proQ (RNA chaperone ProQ), Escherichia coli

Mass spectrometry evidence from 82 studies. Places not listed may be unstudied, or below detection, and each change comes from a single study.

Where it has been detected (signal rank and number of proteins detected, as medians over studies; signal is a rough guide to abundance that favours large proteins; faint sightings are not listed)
- cultured cells (Escherichia coli with Escherichia virus T7) | rank 230 of 2700 (1 study)
- adhered cells | rank 280 of 1000 (1 study)
- cultured cells (Escherichia coli with Piromyces finnis) | rank 360 of 1600 (1 study)
- cultured cells | rank 380 of 1700 (68 studies, middle half 250 to 520)
- cultured cells (Escherichia coli with Eggerthella lenta) | rank 390 of 1300 (1 study)
- cultured cells (Escherichia coli with Escherichia phage hildybeyeler) | rank 570 of 2400 (1 study)
- biofilm | rank 590 of 2100 (2 studies, 470 to 710)
- SNU-C5 cells (Homo sapiens with Escherichia coli) | rank 5200 of 9100 (1 study)

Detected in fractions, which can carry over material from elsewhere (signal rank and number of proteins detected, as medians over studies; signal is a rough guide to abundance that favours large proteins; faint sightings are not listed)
- cultured cells, ribosomes | rank 80 of 660 (1 study)
- cultured cells, OOPS interphase | rank 120 of 1100 (1 study)
- colony biofilm, outer membrane and extracellular matrix | rank 98 of 610 (1 study)
- cultured cells, soluble high molecular weight fraction | rank 180 of 1800 (1 study)
- cultured cells, 40S particles | rank 140 of 1000 (1 study)
- cultured cells, membrane vesicles, gradient fraction 2 | rank 140 of 760 (1 study)
- cultured cells, 20S particles | rank 200 of 1100 (1 study)
- cultured cells, 30S ribosomal particles | rank 190 of 1000 (1 study)
- cultured cells, extracellular vesicles | rank 190 of 750 (1 study)
- cultured cells, 50S ribosomal particles | rank 210 of 860 (1 study)
- cultured cells, insoluble fraction | rank 320 of 1500 (2 studies, 160 to 480)
- cultured cells, soluble fraction | rank 620 of 2100 (1 study)

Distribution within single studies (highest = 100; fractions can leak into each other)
- fractions of cultured cells: membrane vesicles, gradient fraction 2 100, membrane vesicles, gradient fraction 3 38, membrane vesicles, gradient fraction 11 34, membrane vesicles, gradient fraction 10 29, down to membrane vesicles, gradient fraction 5 13
- fractions of cultured cells: Tris-soluble fraction 100, Tris/Triton X-100-soluble fraction 11

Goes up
- Escherichia coli cells; pta mutant vs wild type: 1.5× (n=3)
- Escherichia coli W3110 Δrha cells carrying a rhamnose-inducible expression vector, grown in LB; periplasmic hGH production (Hbp signal peptide) vs empty vector: 2× (n=3)
- Escherichia coli W3110 Δrha cells carrying a rhamnose-inducible expression vector, grown in LB; periplasmic hGH production (OmpA signal peptide) vs empty vector: 1.8× (n=3)
- Escherichia coli W3110 Δrha cells carrying a rhamnose-inducible expression vector, grown in LB; periplasmic hGH production (PhoA signal peptide) vs empty vector: 1.8× (n=3)
- Escherichia coli K-12 cells growing in LB; 45 min outgrowth vs stationary phase (0 min): 2.8× (n=2)
- Escherichia coli K-12 cells growing in LB; 90 min outgrowth vs stationary phase (0 min): 5× (n=2)
- extraintestinal pathogenic Escherichia coli strain UTI89 grown in LB to mid-log phase; miaA deletion vs wild type: 1.5× (n=3)
- human SNU-C5 colorectal cancer cells; EPEC-0 infection (2 h) vs uninfected: 19× (n=2)
- human SNU-C5 colorectal cancer cells; EPEC-1 infection (2 h) vs uninfected: 110× (n=2)
- human SNU-C5 colorectal cancer cells; EPEC-2 infection (2 h) vs uninfected: 87× (n=2)
- human SNU-C5 colorectal cancer cells; EPEC-1 TirAA infection (2 h) vs uninfected: 140× (n=2)

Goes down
- Escherichia coli clinical strain B36 cells; human serum vs RPMI medium, 2 h: 1.5× (n=6)
- Escherichia coli clinical strain MS14384 cells; human serum vs RPMI medium, 2 h: 1.7× (n=6)
- Escherichia coli K-12 cultures grown in LB; carbon starvation (4 h in M9 salts without carbon) vs exponential growth in LB: 1.8× (n=2)
- OOPS interphase (protein-RNA adducts) from UV-cross-linked Escherichia coli cells; RNase digestion vs no RNase: 1.6× (n=4)
- Escherichia coli K-12 MG1655 cultures; 5x rnpA49 amplification vs rnpA49 parent, both at 40 C: 1.3× (n=2)
- Escherichia coli BLR(DE3) cells grown in Luria Bertani broth; stationary phase (22 h) vs exponential phase (3 h): 1.9× (n=5)

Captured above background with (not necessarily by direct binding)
- anti-FLAG pull-downs from Escherichia coli K12 lysate with TEV elution; RpoB-SPA pull-down vs untagged K12 mock pull-down: 6.2× (n=3, technical repeats)
- soluble lysate of Escherichia coli on Ni-NTA columns; Resc4 pull-down vs column without bait: 94× (n=2)

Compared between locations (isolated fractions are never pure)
- Escherichia coli K-12 MG1655 cells grown in LB to early stationary phase; Tris/Triton X-100-soluble fraction vs Tris-soluble fraction: 5.9× lower (n=3)